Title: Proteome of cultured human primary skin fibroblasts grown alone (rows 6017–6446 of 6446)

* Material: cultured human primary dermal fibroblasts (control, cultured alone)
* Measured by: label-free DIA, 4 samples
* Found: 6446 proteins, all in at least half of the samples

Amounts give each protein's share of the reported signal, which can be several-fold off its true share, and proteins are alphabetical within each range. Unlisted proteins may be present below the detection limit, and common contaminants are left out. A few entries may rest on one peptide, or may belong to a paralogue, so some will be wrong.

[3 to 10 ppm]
ACTR8 (Actin-related protein 8); ADAM15 (Disintegrin and metalloproteinase domain-containing protein 15); ALAS1 (5-aminolevulinate synthase, non-specific, mitochondrial); ANKS1A (Ankyrin repeat and SAM domain-containing protein 1A); ASDURF (ASNSD1 upstream open reading frame protein); ATM (Serine-protein kinase ATM); BBS2 (BBSome complex member BBS2); BCL9L (B-cell CLL/lymphoma 9-like protein); CAMKK2 (Calcium/calmodulin-dependent protein kinase kinase 2); CCPG1 (Cell cycle progression protein 1); DCBLD1 (Discoidin, CUB and LCCL domain-containing protein 1); EEIG1 (Early estrogen-induced gene 1 protein); EGLN1 (Egl nine homolog 1); ENTPD4 (Ectonucleoside triphosphate diphosphohydrolase 4); EPB41 (Protein 4.1); ERCC6 (Chimeric ERCC6-PGBD3 protein); EYA3 (Protein phosphatase EYA3).
F10 (Coagulation factor X); FERRY3 (Ferry endosomal RAB5 effector complex subunit 3); FGD4 (FYVE, RhoGEF and PH domain-containing protein 4); FUNDC1 (FUN14 domain-containing protein 1); GMIP (GEM-interacting protein); GSDMA (Gasdermin-A); IRF2BP1 (Interferon regulatory factor 2-binding protein 1); KANSL3 (KAT8 regulatory NSL complex subunit 3); KIF4A (Chromosome-associated kinesin KIF4A); LAMA2 (Laminin subunit alpha-2); LIMCH1 (LIM and calponin homology domains-containing protein 1); LIN54 (Protein lin-54 homolog); LRRC1 (Leucine-rich repeat-containing protein 1); LTBP3 (Latent-transforming growth factor beta-binding protein 3); LY96 (Lymphocyte antigen 96); MAEA (E3 ubiquitin-protein transferase MAEA); MXRA5 (Matrix-remodeling-associated protein 5).
NCCRP1 (F-box only protein 50); NEK1 (Serine/threonine-protein kinase Nek1); ORC4 (Origin recognition complex subunit 4); PARD3 (Partitioning defective 3 homolog); PDE5A (cGMP-specific 3',5'-cyclic phosphodiesterase); PEX6 (Peroxisomal ATPase PEX6); PITPNM1 (Membrane-associated phosphatidylinositol transfer protein 1); PKP1 (Plakophilin-1); PRR11 (Proline-rich protein 11); R3HDM4 (R3H domain-containing protein 4); RAPGEF4 (Rap guanine nucleotide exchange factor 4); RBSN (Rabenosyn-5); RCBTB2 (RCC1 and BTB domain-containing protein 2); RCOR3 (REST corepressor 3); REPIN1 (DNA-binding protein REPIN1); RFX5 (DNA-binding protein RFX5); RNF169 (E3 ubiquitin-protein ligase RNF169).
RNF34 (E3 ubiquitin-protein ligase RNF34); SCUBE3 (Signal peptide, CUB and EGF-like domain-containing protein 3); SECISBP2L (Selenocysteine insertion sequence-binding protein 2-like); SLBP (Histone RNA hairpin-binding protein); TAF5L (TAF5-like RNA polymerase II p300/CBP-associated factor-associated factor 65 kDa subunit 5L); TCF4 (Transcription factor 4); THADA (tRNA (32-2'-O)-methyltransferase regulator THADA); TMEM168 (Transmembrane protein 168); TTC3 (E3 ubiquitin-protein ligase TTC3); TTI2 (TELO2-interacting protein 2); TTL (Tubulin--tyrosine ligase); TYSND1 (Peroxisomal leader peptide-processing protease); UTP11 (Probable U3 small nucleolar RNA-associated protein 11); VSTM4 (V-set and transmembrane domain-containing protein 4); WDR20 (WD repeat-containing protein 20); ZMYM3 (Zinc finger MYM-type protein 3); ZNF629 (Zinc finger protein 629).

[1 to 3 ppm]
ABHD6 (Monoacylglycerol lipase ABHD6); ACSS1 (Acetyl-coenzyme A synthetase 2-like, mitochondrial); AGGF1 (Angiogenic factor with G patch and FHA domains 1); AJUBA (LIM domain-containing protein ajuba); ALKBH3 (Alpha-ketoglutarate-dependent dioxygenase alkB homolog 3); ALPK2 (Alpha-protein kinase 2); ANK1 (Ankyrin-1); ANKH (Mineralization regulator ANKH); ANKRD11 (Ankyrin repeat domain-containing protein 11); ANLN (Anillin).
ARID2 (AT-rich interactive domain-containing protein 2); ARRB2 (Beta-arrestin-2); ASB1 (Ankyrin repeat and SOCS box protein 1); ATG16L1 (Autophagy-related protein 16-1); ATP2A3 (Sarcoplasmic/endoplasmic reticulum calcium ATPase 3); AURKB (Aurora kinase B); BBS7 (BBSome complex member BBS7); BCL3 (B-cell lymphoma 3 protein); BID (BH3-interacting domain death agonist); BLTP2 (Bridge-like lipid transfer protein family member 2).
BMPR2 (Bone morphogenetic protein receptor type-2); BNIP3 (BCL2/adenovirus E1B 19 kDa protein-interacting protein 3); BUD23 (18S rRNA (guanine-N(7))-methyltransferase); C11orf96 (Uncharacterized protein C11orf96); C16orf87 (UPF0547 protein C16orf87); C2CD2L (Phospholipid transfer protein C2CD2L); CASC3 (Protein CASC3); CBLB (E3 ubiquitin-protein ligase CBL-B); CCDC186 (Coiled-coil domain-containing protein 186); CCDC80 (Coiled-coil domain-containing protein 80).
CCNT2 (Cyclin-T2); CDK13 (Cyclin-dependent kinase 13); CDKL5 (Cyclin-dependent kinase-like 5); CEP55 (Centrosomal protein of 55 kDa); CEP76 (Centrosomal protein of 76 kDa); CHRM2 (Muscarinic acetylcholine receptor M2); CIBAR1 (CBY1-interacting BAR domain-containing protein 1); CIR1 (Corepressor interacting with RBPJ 1); CIT (Citron Rho-interacting kinase); CKAP2 (Cytoskeleton-associated protein 2).
CLSTN1 (Calsyntenin-1); CMTR2 (Cap-specific mRNA (nucleoside-2'-O-)-methyltransferase 2); CNIH3 (Protein cornichon homolog 3); CNOT11 (CCR4-NOT transcription complex subunit 11); CNOT6L/CNOT6 (CCR4-NOT transcription complex subunit 6-like); CNTROB (Centrobin); COP1 (E3 ubiquitin-protein ligase COP1); COQ6 (Ubiquinone biosynthesis monooxygenase COQ6, mitochondrial); COQ8A (Atypical kinase COQ8A, mitochondrial); CPEB2 (Cytoplasmic polyadenylation element-binding protein 2).
CPEB4 (Cytoplasmic polyadenylation element-binding protein 4); CRIPT (Cysteine-rich PDZ-binding protein); CRISPLD2 (Cysteine-rich secretory protein LCCL domain-containing 2); CRTC1 (CREB-regulated transcription coactivator 1); CTAGE8/CTAGE4 (cTAGE family member 8); DAPK2 (Death-associated protein kinase 2); DCAF5 (DDB1- and CUL4-associated factor 5); DES (Desmin); DGKZ (Diacylglycerol kinase zeta); DIXDC1 (Dixin).
DMTF1 (Cyclin-D-binding Myb-like transcription factor 1); DMXL2 (DmX-like protein 2); DNAJC25 (DnaJ homolog subfamily C member 25); DNAJC6 (Auxilin); DOLPP1 (Dolichyldiphosphatase 1); DSTYK (Dual serine/threonine and tyrosine protein kinase); DTNB/DTNA (Dystrobrevin beta); DTX3 (Probable E3 ubiquitin-protein ligase DTX3); ECD (Protein ecdysoneless homolog); EDEM2 (ER degradation-enhancing alpha-mannosidase-like protein 2).
ELF2 (ETS-related transcription factor Elf-2); ELL (RNA polymerase II elongation factor ELL); ELOA (Elongin-A); ENC1 (Ectoderm-neural cortex protein 1); ENSEMBL:ENSBTAP00000014147 ((Bos taurus) 12 kDa protein); ETS1 (Protein C-ets-1); ETV3 (ETS translocation variant 3); EZH2 (Histone-lysine N-methyltransferase EZH2); FAM171B (Protein FAM171B); FBXL17 (F-box/LRR-repeat protein 17).
FBXL2 (F-box/LRR-repeat protein 2); FBXL8 (F-box/LRR-repeat protein 8); FBXO21 (F-box only protein 21); FIGNL1 (Fidgetin-like protein 1); FOXK2 (Forkhead box protein K2); GAL3ST4 (Galactose-3-O-sulfotransferase 4); GAS2L1 (GAS2-like protein 1); GATAD1 (GATA zinc finger domain-containing protein 1); GBP5 (Guanylate-binding protein 5); GEMIN8 (Gem-associated protein 8).
GLE1 (mRNA export factor GLE1); GPRIN1 (G protein-regulated inducer of neurite outgrowth 1); HAUS5 (HAUS augmin-like complex subunit 5); HEXIM2 (Protein HEXIM2); HMMR (Hyaluronan mediated motility receptor); HPS1 (BLOC-3 complex member HPS1); IKBKG (NF-kappa-B essential modulator); IL7R (Interleukin-7 receptor subunit alpha); INTS5 (Integrator complex subunit 5); JMJD1C (Probable JmjC domain-containing histone demethylation protein 2C).
KANSL1 (KAT8 regulatory NSL complex subunit 1); KDM8 (Bifunctional peptidase and arginyl-hydroxylase JMJD5); KIAA1549L (UPF0606 protein KIAA1549L); KLF16 (Krueppel-like factor 16); KLHDC2 (Kelch domain-containing protein 2); KLHL9/KLHL13 (Kelch-like protein 9); KRI1 (Protein KRI1 homolog); LARP1B (La-related protein 1B); LGALS7 (Galectin-7); LRRC14 (Leucine-rich repeat-containing protein 14).
LSAMP (Limbic system-associated membrane protein); LYST (Lysosomal-trafficking regulator); MAGI2 (Membrane-associated guanylate kinase, WW and PDZ domain-containing protein 2); MAP7 (Ensconsin); MAPT (Microtubule-associated protein tau); MAZ (Myc-associated zinc finger protein); MED24 (Mediator of RNA polymerase II transcription subunit 24); MED27 (Mediator of RNA polymerase II transcription subunit 27); MGAT5 (Alpha-1,6-mannosylglycoprotein 6-beta-N-acetylglucosaminyltransferase A); MSL1 (Male-specific lethal 1 homolog).
MTHFR (Methylenetetrahydrofolate reductase (NADPH)); MTNAP1 (Mitochondrial nucleoid-associated protein 1); MTRF1L (Peptide chain release factor 1-like, mitochondrial); MVB12B (Multivesicular body subunit 12B); MYO19 (Unconventional myosin-XIX); NAV3 (Neuron navigator 3); NBEA (Neurobeachin); NDUFA1 (NADH dehydrogenase [ubiquinone] 1 alpha subcomplex subunit 1); NFKBIB (NF-kappa-B inhibitor beta); NID2 (Nidogen-2).
NIPAL2 (NIPA-like protein 2); NPDC1 (Neural proliferation differentiation and control protein 1); NR4A3 (Nuclear receptor subfamily 4 group A member 3); NUDT16L1 (Tudor-interacting repair regulator protein); ODF1 (Outer dense fiber protein 1); OGFRL1 (Opioid growth factor receptor-like protein 1); OSCP1 (Protein OSCP1); OXR1 (Oxidation resistance protein 1); PAAT (ATPase PAAT); PARD6G (Partitioning defective 6 homolog gamma).
PCLAF (PCNA-associated factor); PEAR1 (Platelet endothelial aggregation receptor 1); PEX19 (Peroxisomal biogenesis factor 19); PIAS1 (E3 SUMO-protein ligase PIAS1); PIK3CB (Phosphatidylinositol 4,5-bisphosphate 3-kinase catalytic subunit beta isoform); PINX1 (PIN2/TERF1-interacting telomerase inhibitor 1); PITPNC1 (Cytoplasmic phosphatidylinositol transfer protein 1); PKP4 (Plakophilin-4); POLR1D (DNA-directed RNA polymerases I and III subunit RPAC2); POLR3E (DNA-directed RNA polymerase III subunit RPC5).
POLR3H (DNA-directed RNA polymerase III subunit RPC8); POLRMT (DNA-directed RNA polymerase, mitochondrial); PPM1H (Protein phosphatase 1H); PRAG1 (Inactive tyrosine-protein kinase PRAG1); PRKCE (Protein kinase C epsilon type); PRPF18 (Pre-mRNA-splicing factor 18); PRR12 (Proline-rich protein 12); PRR4 (Proline-rich protein 4); PSMG4 (Proteasome assembly chaperone 4); PSRC1 (Proline/serine-rich coiled-coil protein 1).
PTER (N-acetyltaurine hydrolase); PTPRU (Receptor-type tyrosine-protein phosphatase U); RAB36 (Ras-related protein Rab-36); RABL2A/RABL2B (Rab-like protein 2A); RAD18 (E3 ubiquitin-protein ligase RAD18); RALGAPB (Ral GTPase-activating protein subunit beta); RBL2 (Retinoblastoma-like protein 2); RCHY1 (RING finger and CHY zinc finger domain-containing protein 1); RFXAP (Regulatory factor X-associated protein); RHBDF2 (Inactive rhomboid protein 2).
RMI1 (RecQ-mediated genome instability protein 1); RNF13 (E3 ubiquitin-protein ligase RNF13); RNF135 (E3 ubiquitin-protein ligase RNF135); RNF185 (E3 ubiquitin-protein ligase RNF185); RNFT1 (E3 ubiquitin-protein ligase RNFT1); RPAP1 (RNA polymerase II-associated protein 1); RPAP2 (Putative RNA polymerase II subunit B1 CTD phosphatase RPAP2); RSBN1L (Lysine-specific demethylase RSBN1L); SCYL3 (Protein-associating with the carboxyl-terminal domain of ezrin); SELENOS (Selenoprotein S).
SEMA4C (Semaphorin-4C); SENP6 (Sentrin-specific protease 6); SF3B5 (Splicing factor 3B subunit 5); SHTN1 (Shootin-1); SIPA1L3 (Signal-induced proliferation-associated 1-like protein 3); SKA1 (SKA complex subunit 1); SKI (Ski oncogene); SLCO1B3 (Solute carrier organic anion transporter family member 1B3); SMAD5 (Mothers against decapentaplegic homolog 5); SMURF2 (E3 ubiquitin-protein ligase SMURF2).
SNX25 (Sorting nexin-25); SNX7 (Sorting nexin-7); SOCS2 (Suppressor of cytokine signaling 2); SPIRE1 (Protein spire homolog 1); SPPL3 (Signal peptide peptidase-like 3); SRFBP1 (Serum response factor-binding protein 1); SRSF8 (Serine/arginine-rich splicing factor 8); STK17B (Serine/threonine-protein kinase 17B); SYNJ1 (Synaptojanin-1); SYNRG (Synergin gamma).
TAB3 (TGF-beta-activated kinase 1 and MAP3K7-binding protein 3); TAF10 (Transcription initiation factor TFIID subunit 10); TAF5 (Transcription initiation factor TFIID subunit 5); TANC2 (Protein TANC2); TGFBR3 (Transforming growth factor beta receptor type 3); THBS4 (Thrombospondin-4); TINF2 (TERF1-interacting nuclear factor 2); TMEM160 (Transmembrane protein 160); TMEM219 (Insulin-like growth factor-binding protein 3 receptor); TONSL (Tonsoku-like protein).
TOR3A (Torsin-3A); TPRN (Taperin); TPX2 (Targeting protein for Xklp2); TRAF3 (TNF receptor-associated factor 3); TRAPPC9 (Trafficking protein particle complex subunit 9); TREX1 (Three-prime repair exonuclease 1); TRPS1 (Zinc finger transcription factor Trps1); TTC7B (Tetratricopeptide repeat protein 7B); TTK (Dual specificity protein kinase TTK); UBA52 (Ubiquitin-ribosomal protein eL40 fusion protein).
ULK3 (Serine/threonine-protein kinase ULK3); USP20 (Ubiquitin carboxyl-terminal hydrolase 20); USP36 (Ubiquitin carboxyl-terminal hydrolase 36); USP6NL (USP6 N-terminal-like protein); VCPKMT (Protein N-lysine methyltransferase METTL21D); VPS13A (Intermembrane lipid transfer protein VPS13A); WASF3 (Actin-binding protein WASF3); WDR62 (WD repeat-containing protein 62); WDR89 (WD repeat-containing protein 89); ZFAND5 (AN1-type zinc finger protein 5).
ZFHX3 (Zinc finger homeobox protein 3); ZFP36L2 (mRNA decay activator protein ZFP36L2); ZKSCAN1 (Zinc finger protein with KRAB and SCAN domains 1); ZNF146 (Zinc finger protein OZF); ZNF217 (Zinc finger protein 217); ZNF324/ZNF324B (Zinc finger protein 324A); ZNF532 (Zinc finger protein 532); ZNF672 (Zinc finger protein 672).

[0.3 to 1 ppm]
AURKA (Aurora kinase A); B4GALT3 (Beta-1,4-galactosyltransferase 3); BAG1 (BAG family molecular chaperone regulator 1); C19orf53 (Leydig cell tumor 10 kDa protein homolog); C1orf122 (Uncharacterized protein C1orf122); CASP10 (Caspase-10); CCDC149 (Coiled-coil domain-containing protein 149); CCDC71 (Coiled-coil domain-containing protein 71); CCNB2 (G2/mitotic-specific cyclin-B2); CENPA (Histone H3-like centromeric protein A); CFAP410 (Cilia- and flagella-associated protein 410); CKAP2L (Cytoskeleton-associated protein 2-like); CLDN23 (Claudin-23); CLIP4 (CAP-Gly domain-containing linker protein 4); COX18 (Cytochrome c oxidase assembly protein COX18, mitochondrial); CRTC3 (CREB-regulated transcription coactivator 3); CTNS (Cystinosin); CYP2S1 (Cytochrome P450 2S1); DENND6A (Protein DENND6A); DHTKD1 (2-oxoadipate dehydrogenase complex component E1); DKK1 (Dickkopf-related protein 1); FOXF1 (Forkhead box protein F1); FRRS1 (Ferric-chelate reductase 1); FRS2 (Fibroblast growth factor receptor substrate 2); GBA2 (Non-lysosomal glucosylceramidase).
GSE1 (Genetic suppressor element 1); GTSE1 (G2 and S phase-expressed protein 1); GZF1 (GDNF-inducible zinc finger protein 1); H2BC12L (Histone H2B type F-S); HELLS (Lymphoid-specific helicase); HELZ (Probable helicase with zinc finger domain); HLCS (Biotin--protein ligase); HSD17B8 ((3R)-3-hydroxyacyl-CoA dehydrogenase); KANSL2 (KAT8 regulatory NSL complex subunit 2); KICS2 (KICSTOR subunit 2); KIF21B/KIF21A (Kinesin-like protein KIF21B); LONRF3 (LON peptidase N-terminal domain and RING finger protein 3); LRP11 (Low-density lipoprotein receptor-related protein 11); LRRC53 (Leucine-rich repeat-containing protein 53); MBTPS1 (Membrane-bound transcription factor site-1 protease); MNT (Max-binding protein MNT); MT-ATP8 (ATP synthase F(0) complex subunit 8); MTMR3 (Phosphatidylinositol-3,5-bisphosphate 3-phosphatase MTMR3); NCOA2 (Nuclear receptor coactivator 2); NOL8 (Nucleolar protein 8); NSD3 (Histone-lysine N-methyltransferase NSD3); PAPPA (Pappalysin-1); PCF11 (Pre-mRNA cleavage complex 2 protein Pcf11); PCYOX1L (Prenylcysteine oxidase 1-like); PGGT1B (Geranylgeranyl transferase type-1 subunit beta).
PLPPR4 (Phospholipid phosphatase-related protein type 4); PRICKLE3 (Prickle planar cell polarity protein 3); PRMT7 (Protein arginine N-methyltransferase 7); PRR14 (Proline-rich protein 14); PRSS23 (Serine protease 23); PSD3 (PH and SEC7 domain-containing protein 3); RAD17 (Cell cycle checkpoint protein RAD17); RNF5 (E3 ubiquitin-protein ligase RNF5); SCAPER (S phase cyclin A-associated protein in the endoplasmic reticulum); SETD5 (Histone-lysine N-methyltransferase SETD5); SLC36A1 (Proton-coupled amino acid transporter 1); SLC39A1 (Zinc transporter ZIP1); SLC66A2 (Solute carrier family 66 member 2); SPATA2 (Spermatogenesis-associated protein 2); SPOCK1 (Testican-1); SPPL2B (Signal peptide peptidase-like 2B); STRADB (STE20-related kinase adapter protein beta); TAF1B (TATA box-binding protein-associated factor RNA polymerase I subunit B); TCEA3 (Transcription elongation factor A protein 3); TFAP2A (Transcription factor AP-2-alpha); TNXB (Tenascin-X); TOB2 (Protein Tob2); TUT1 (Speckle targeted PIP5K1A-regulated poly(A) polymerase); UBN1 (Ubinuclein-1); USP27X/USP22 (Ubiquitin carboxyl-terminal hydrolase 27).
USP3 (Ubiquitin carboxyl-terminal hydrolase 3); WASF1 (Actin-binding protein WASF1); ZBTB47/ZNF652 (Zinc finger and BTB domain-containing protein 47); ZKSCAN8 (Zinc finger protein with KRAB and SCAN domains 8); ZSCAN21 (Zinc finger and SCAN domain-containing protein 21).

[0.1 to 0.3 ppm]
ACAP3 (Arf-GAP with coiled-coil, ANK repeat and PH domain-containing protein 3); AMBRA1 (Activating molecule in BECN1-regulated autophagy protein 1); CASTOR1 (Cytosolic arginine sensor for mTORC1 subunit 1); CCDC85A (Coiled-coil domain-containing protein 85A); CDK5RAP1 (Mitochondrial tRNA methylthiotransferase CDK5RAP1); CPT1C (Palmitoyl thioesterase CPT1C); DXO (Decapping and exoribonuclease protein); ESRRB/ESRRA (Steroid hormone receptor ERR2); GABBR2 (Gamma-aminobutyric acid type B receptor subunit 2); HIP1R (Huntingtin-interacting protein 1-related protein); LYPLA2 (Acyl-protein thioesterase 2); MED6 (Mediator of RNA polymerase II transcription subunit 6); MGA (MAX gene-associated protein); MMP8 (Neutrophil collagenase); MUTYH (Adenine DNA glycosylase); NOL4L (Nucleolar protein 4-like); NTN4 (Netrin-4); PHF11 (PHD finger protein 11); PRH1 (Salivary acidic proline-rich phosphoprotein 1/2); R3HDM1 (R3H domain-containing protein 1); SLC39A9 (Zinc transporter ZIP9).
TREMBL:A2I7N3Q27984 ((Bos taurus) SERPINA3-7); UBXN8 (UBX domain-containing protein 8); USP30 (Ubiquitin carboxyl-terminal hydrolase 30); WDR59 (GATOR2 complex protein WDR59); XPR1 (Solute carrier family 53 member 1); ZC4H2 (Zinc finger C4H2 domain-containing protein); ZNF280D (Zinc finger protein 280D).

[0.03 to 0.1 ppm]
HDAC5 (Histone deacetylase 5); HPS5 (BLOC-2 complex member HPS5); KLHL29 (Kelch-like protein 29); RASGRP2 (RAS guanyl-releasing protein 2); SENP1 (Sentrin-specific protease 1); UPF3A (Regulator of nonsense transcripts 3A).

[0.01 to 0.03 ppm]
IGFBP2 (Insulin-like growth factor-binding protein 2); ING3 (Inhibitor of growth protein 3); MARVELD1 (MARVEL domain-containing protein 1); NKIRAS2 (NF-kappa-B inhibitor-interacting Ras-like protein 2); NUPR1 (Nuclear protein 1); RLF (Zinc finger protein Rlf).

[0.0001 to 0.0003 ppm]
AOPEP (Aminopeptidase O); MLH1 (DNA mismatch repair protein Mlh1); ZNF316 (Zinc finger protein 316).

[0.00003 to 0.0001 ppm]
PLXNA3 (Plexin-A3).